Danio rerio bet1 BET1 homolog [Q6IQT6]

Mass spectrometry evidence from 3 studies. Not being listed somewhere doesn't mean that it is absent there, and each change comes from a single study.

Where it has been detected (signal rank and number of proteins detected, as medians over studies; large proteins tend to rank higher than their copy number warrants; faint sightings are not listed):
- liver | no. 1600 of 5200 (1 study)
- larval trunk | no. 2100 of 5700 (1 study)
- PAC2 cells | no. 4200 of 6400 (1 study)